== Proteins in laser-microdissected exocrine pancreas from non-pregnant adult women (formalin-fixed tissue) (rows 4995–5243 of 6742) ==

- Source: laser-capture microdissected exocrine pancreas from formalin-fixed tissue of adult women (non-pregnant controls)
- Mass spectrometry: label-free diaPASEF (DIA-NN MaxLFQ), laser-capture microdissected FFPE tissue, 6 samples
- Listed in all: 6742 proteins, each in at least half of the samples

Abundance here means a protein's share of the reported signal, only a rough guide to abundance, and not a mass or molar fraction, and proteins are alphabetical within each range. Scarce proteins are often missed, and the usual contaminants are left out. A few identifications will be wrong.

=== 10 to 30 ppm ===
AATF; ABHD4; ABHD5; ACBD5; ACOT11; ACSL4; ACSM6; ACY3; AHSG; AMPH; ANAPC5; ANAPC7; ARB2A; ARHGAP32; ARMH3; ATP7A; ATP9B; BAG5; BNIP3; C12orf57; C4orf33; C6; C8orf33; CA3; CAAP1; CACNA2D1; CADM1; CARD19.
CBL; CCDC91; CDKN2AIPNL; CEP170B; CHAMP1; CHMP5; CNN1; CNNM1; CNPY4; COL28A1; COX20; CREG1; CRYBG3; CSPG4; CTU1; CYFIP2; CYP4F11; DCTN6; DDX10; DDX60; DHRS13; DHRS2; DHX37; DICER1; DNAAF10; DNAJC12; DNASE1; DOCK6.
DPY19L1; ECM1; ECSIT; ELMO1; ENPP2; ENTPD4; EP400; ERAP2; ERF; EXOSC5; EXOSC7; F8A1; FARP2; FASTKD5; FBLN7; FCGR1A; FHOD1; FILIP1L; FKBP7; FLYWCH2; FNBP4; FOXO3; FRYL; FURIN; GABARAP; GALNT10; GDAP1; GPHA2.
GPR39; GPSM1; HECTD4; HRG; HYPK; ICMT; IFT140; IREB2; ISCA1; ITSN1; KHNYN; KIRREL2; KLHL22; LACTB; LIMD1; LOXL4; LSAMP; LUC7L; MALSU1; MANEA; MAP4K5; MATN2; MCL1; MCM5; MEAK7; MED12; MED18; MICU1.
MLF2; MLLT1; MOB2; MOSPD2; MRPL35; MRPS14; MTA1; MTFR1L; MTMR1; MX1; MYORG; NAA35; NAPB; NBEA; NCOR1; NDUFAF7; NDUFV3; NF1; NF2; NMT2; NOC3L; NOP14; NPY; NQO1; NUDT8; OAF; OGDHL; OMA1.
OSBPL1A; OTUD4; OXSM; PALM; PANK2; PARP14; PAWR; PDSS2; PGPEP1; PHF23; PHYHIPL; PIGT; PIKFYVE; PIR; PLD1; PNO1; PODN; POLB; POLD2; POLG; POLR2I; POM121C; POP1; PPM1K; PRMT9; PTPRN2; PXK; PYROXD2.
RAB39B; RALBP1; RAPH1; RASD1; RBM15B; RBM7; REL; REPS1; RFC3; RGL3; RIOK3; RNASEH2A; RNASEL; RNF123; RREB1; RTF2; RTKN; RTL8C; RUFY3; RUNDC1; SAA4; SARAF; SBNO1; SERPINA12; SERPINA5; SFT2D3; SHANK2; SHROOM2.
SLAIN2; SLC17A5; SLC25A16; SLC25A21; SLC25A35; SLC25A52/SLC25A51; SMUG1; SORL1; SPEN; SRGAP2; STK38; STRBP; STRN4; SUGP1; SVIP; SYNM; TBL1X; TCAF1; TJAP1; TLE5; TMA16; TMEM102; TMEM35B; TPBG; TRAPPC11; TRPV4; TTC27; TXNDC15.
TXNIP; UBR5; UPRT; USP13; USP22; USP3; UTP14A; UTP25; UTP6; VGF; VIRMA; VPS13A; VRK1; VWA2; VWA5B2; WDR45B; WDR74; WWP2; YEATS4; YME1L1; ZDHHC13; ZKSCAN1; ZMIZ1; ZNF189; ZNF787.